== A0A480XDR9 – Biglycan in Sus scrofa ==

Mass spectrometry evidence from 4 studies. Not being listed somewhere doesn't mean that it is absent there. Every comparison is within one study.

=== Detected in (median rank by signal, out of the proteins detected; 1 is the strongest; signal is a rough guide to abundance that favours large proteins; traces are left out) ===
small intestine submucosa [no. 32 of 1300 (1 study)]
vocal fold [no. 100 of 1600 (1 study)]
heart [no. 450 of 1400 (1 study)]
pituitary gland [no. 3300 of 6400 (1 study)]

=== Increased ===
360 days vs 60 days of age, in backfat of Ningxiang barrow pigs: 1.7-fold (n=3)